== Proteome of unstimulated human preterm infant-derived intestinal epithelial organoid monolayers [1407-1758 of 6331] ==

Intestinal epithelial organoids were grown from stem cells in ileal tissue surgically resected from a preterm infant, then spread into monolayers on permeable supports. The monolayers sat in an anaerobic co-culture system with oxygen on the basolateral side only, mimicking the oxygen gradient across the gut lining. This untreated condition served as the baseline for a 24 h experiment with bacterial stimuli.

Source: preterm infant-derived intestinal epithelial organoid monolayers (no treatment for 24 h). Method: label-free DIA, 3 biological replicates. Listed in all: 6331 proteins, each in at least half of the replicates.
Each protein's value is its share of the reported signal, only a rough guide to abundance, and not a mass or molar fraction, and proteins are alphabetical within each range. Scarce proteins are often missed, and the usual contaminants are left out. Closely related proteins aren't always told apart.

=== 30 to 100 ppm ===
- AARS2
- ABHD16A
- ABHD3
- ABRACL
- ACACA
- ACADSB
- ACBD3
- ACOT11
- ACOT9
- ACSS1
- ACTR1A
- ADAR
- ADRM1
- AFDN
- AGFG1
- AGL
- AHCYL1
- AHCYL2
- AHSA1
- AKR1C2/AKR1C1
- AKR1C3
- ALDH1B1
- ALDH6A1
- ALG5
- ALOX5
- ANK3
- ANP32E
- AP1M1
- AP3B1
- API5
- APPL2
- ARFGAP3
- ARFIP1
- ARL6IP1
- ARL8A/ARL8B
- ASAH1
- ATAD1
- ATP6AP1
- ATP6V0A1
- ATP6V1G1
- AUH
- BAX
- BCAT2
- BCKDHA
- BCKDHB
- BROX
- BTF3
- CAB39L/CAB39
- CAPRIN1
- CARHSP1
- CARMIL1
- CARS1
- CASK
- CASP6
- CCDC47
- CD55
- CDIPT
- CENPV
- CGN
- CHCHD3
- CHD4
- CHDH
- CHID1
- CHMP1A
- CHMP1B
- CHMP2A
- CLIC5
- CLPP
- CLPTM1
- CNN2
- COASY
- CPPED1
- CPVL
- CRAT
- CRK
- CRYBG2
- CSE1L
- CTPS2
- CYRIB
- DBNL
- DDAH2
- DDX1
- DDX17
- DDX5
- DGKA
- DNAH6
- DNAJA1
- DR1
- DSC2
- ECE1
- ECHDC1
- EFNB1
- EFTUD2
- EIF2S2
- EIF3I
- EIF3K
- EIF3L
- ELAVL1
- ELMOD2
- ELOC
- ELOVL1
- EMC3
- EML2
- ENDOD1
- ERBIN
- ETFDH
- FAM114A1
- FAM120B
- FAM83H
- FCSK
- FEN1
- FIBP
- FKBP8
- FUBP3
- FUS
- GALC
- GALK2
- GALNT1
- GAPVD1
- GART
- GBA2
- GCHFR
- GFUS
- GK
- GLRX3
- GMPPA
- GNS
- GOLGB1
- GOLPH3
- GPAA1
- GPX1
- GRB2
- GSDMB
- GSDMD
- GSDME
- GUK1
- H2BC5
- H6PD
- HCCS
- HDHD5
- HINT2
- HMGA2
- HNMT
- HNRNPDL
- HNRNPUL1
- HPCAL1
- HPRT1
- HSD17B8
- HTATIP2
- HUWE1
- IGF2BP1
- IGF2BP3
- ISOC2
- IST1
- ITGB6
- ITPR2
- IVD
- KGD4
- KIAA1217
- KIAA1671
- KIF1B
- KPNA4
- LACTB2
- LAMB3
- LAMC2
- LAMTOR3
- LARS1
- LPGAT1
- LPP
- LRBA
- LRP1
- LRRC47
- LSM4
- LY75
- LYZ
- M6PR
- MAOB
- MAP2K1
- MAP2K2
- MAPRE1
- MARCHF5
- MARCKSL1
- MAT2A
- MGLL
- MOB1A
- MPC2
- MRPL11
- MRPL17
- MRPL37
- MRPL39
- MRPS27
- MT-ATP6
- MT-ND1
- MTARC2
- MUC17
- MYADM
- MYLK
- MYO7A/MYO7B
- MYOF
- NAP1L1
- NAP1L4
- NAPG
- NCSTN
- NDUFA12
- NDUFA2
- NDUFA6
- NDUFB8
- NDUFB9
- NDUFS4
- NDUFS6
- NECAP1
- NHLRC2
- NHSL3
- NIT2
- NOP58
- NPTN
- NQO2
- NT5C3A
- NUCKS1
- NUDC
- NUDT21
- NUDT5
- NUP188
- OCIAD1
- OCIAD2
- OS9
- OVCA2
- PACSIN2
- PAK1
- PAXBP1
- PBLD
- PC
- PCCA
- PDAP1
- PDHX
- PDIA5
- PDK3
- PDLIM2
- PGM2
- PLD1
- PLEKHA1
- PLS3
- PMM2
- PPIH
- PPP1R12A
- PPP3CA
- PRKAA1
- PRMT5
- PRPF40A
- PRPF8
- PRPSAP1
- PSMB5
- PSMB8
- PSMD4
- PSMD6
- PSMD9
- PTBP3
- PTGES2
- PTRH2
- QDPR
- RAB3B
- RALA
- RALGAPA1
- RAP1A
- RBBP4/RBBP7
- RBM14
- RBM3
- RBM39
- RCC1L
- RER1
- RHOF
- RIDA
- RNPS1
- RPA1
- RPL37
- RTCA
- SAFB
- SAP18
- SART1
- SBDS
- SCAMP3
- SDC1
- SDHC
- SEC14L2
- SEC23IP
- SEC24B
- SEC24D
- SEC63
- SELENOI
- SF3B1
- SF3B6
- SGTA
- SH3BGRL
- SH3GLB1
- SHPK
- SLC25A20
- SLC25A25
- SLC30A7
- SLC35A3
- SLC35B2
- SLC44A4
- SLK
- SMDT1
- SNAP23
- SNRNP200
- SNRPA
- SNRPA1
- SNU13
- SNX4
- SPAG9
- SPMIP7
- SRRT
- SRSF10
- STAMBP
- STXBP3
- SUGT1
- SYAP1
- TBL2
- TGM2
- THEM6
- THOC7
- TIMM50
- TJP3
- TMC4
- TMEM256
- TMEM41A
- TNKS1BP1
- TOM1
- TRA2A
- TRAM1
- TSG101
- TSN
- TSPAN3
- TSTD1
- U2AF1
- UBA6
- UBE2K
- UBE2V2
- UPF1
- USH1C
- VAMP8
- VPS4A
- VPS4B
- VWA5A
- WASF2
- WBP2
- WDFY1
- WDR5
- XDH
- XPO1
- XPO7
- ZYX